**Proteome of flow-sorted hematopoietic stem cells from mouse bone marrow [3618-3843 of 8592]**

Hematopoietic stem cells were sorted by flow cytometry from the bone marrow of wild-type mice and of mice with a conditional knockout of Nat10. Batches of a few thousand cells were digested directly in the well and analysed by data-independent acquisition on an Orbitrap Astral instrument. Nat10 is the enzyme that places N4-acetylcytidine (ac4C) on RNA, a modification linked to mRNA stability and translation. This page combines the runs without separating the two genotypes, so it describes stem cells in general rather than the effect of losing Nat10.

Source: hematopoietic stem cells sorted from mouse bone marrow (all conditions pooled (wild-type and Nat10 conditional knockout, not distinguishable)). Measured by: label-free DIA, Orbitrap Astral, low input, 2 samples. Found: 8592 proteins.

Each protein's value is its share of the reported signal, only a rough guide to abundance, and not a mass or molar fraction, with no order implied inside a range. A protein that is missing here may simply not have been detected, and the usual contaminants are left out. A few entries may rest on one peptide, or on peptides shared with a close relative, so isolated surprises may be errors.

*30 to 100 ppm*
- Aacs
- Abcc1
- Abr
- Abraxas2
- Ackr1
- Acy1
- Adar
- Adgre1
- Afdn
- Agpat2
- Akap8l
- Akt1
- Aldh3b3
- Aldh5a1
- Alg10b
- Alkbh5
- Ap3m1
- Apip
- Arhgap27
- Arih2
- Arl15
- Asap1
- Atg7
- Bcr
- Bfar
- Bpnt1
- Brpf1
- Btf3
- Cbl
- Ccm2
- Ccnh
- Ccz1
- Cdk5rap2
- Cdkal1
- Cep135
- Chd1
- Chdh
- Chid1
- Clca3a1
- Clip2
- Clk3
- Cntln
- Cog3
- Col19a1
- Coq8a
- Coro2a
- Dach1
- Dhdh
- Dnah5
- Dnttip1
- E2f4
- Eef2k
- Eif6
- Elmod2
- Ercc3
- Erlec1
- Fads2
- Fermt2
- Fhl3
- Firrm
- Fsaf1
- Fstl1
- Gbp6
- Gdpd1
- Gimap9
- Gng10
- Golt1b
- Gpalpp1
- Gpatch8
- Gripap1
- Guf1
- Hacd2
- Hacd4
- Herc2
- Hltf
- Idh3g
- Il6st
- Imp4
- Ints11
- Ints2
- Ints4
- Ipo9
- Irak4
- Itga4
- Itgav
- Itgb2
- Itpr2
- Kalrn
- Kdr
- Kin
- Kpna6
- Leng8
- Letmd1
- Lonp2
- Lrrc8a
- Lyplal1
- Map7
- Marchf5
- Mbtd1
- Mcee
- Med15
- Med17
- Med23
- Med26
- Mettl14
- Mgat2
- Mgmt
- Mob2
- Mob3a
- Morf4l1
- Mpc2
- Mrgbp
- Mrpl47
- Mrpl58
- Mrps11
- Mrrf
- Mtf2
- Mtor
- Myo5a
- Nat2
- Ndufa6
- Nemf
- Nfkbib
- Nkrf
- Nmt2
- Nop53
- Npc1
- Nsa2
- Nsd2
- Nsdhl
- Nucks1
- Nudt2
- Nudt4
- Nudt9
- Osbpl1a
- Osbpl9
- Ostc
- Patz1
- Pcid2
- Pcif1
- Pex14
- Pf4
- Pheta2
- Pip4k2c
- Pklr
- Plekhf2
- Plxdc2
- Pou2f1
- Ppat
- Ppcs
- Ppig
- Prpf39
- Prps2
- Prpsap1
- Psma4
- Psmb6
- Psmb7
- Rab31
- Rab3gap1
- Rab43
- Rabgap1
- Rbm34
- Rbmx
- Reep3
- Retreg3
- Rmnd1
- Rtf2
- Rwdd4
- Sbno1
- Sdcbp
- Sdsl
- Selp
- Septin6
- Sik3
- Sirt2
- Slc25a31
- Slc33a1
- Slc9a1
- Slc9a9
- Smap1
- Spast
- Srpk1
- St3gal6
- Stim2
- Strbp
- Stx6
- Surf1
- Syap1
- Synj1
- Tars3
- Tcf3
- Tcp11l2
- Tek
- Thnsl1
- Tkfc
- Tlcd1
- Tle5
- Tlk2
- Tlr3
- Tm7sf3
- Tmf1
- Tmtc3
- Tnnt2
- Tollip
- Trappc12
- Trim24
- Trmt1
- Trmt1l
- Tyw1
- Usp8
- Utp11
- Utp25
- Vma22
- Vps13c
- Vrk2
- Washc2
- Washc4
- Washc5
- Wdr48
- Wdr70
- Wdr76
- Wdr91
- Zc2hc1a
- Zfpl1
- Zmynd11
- Znf219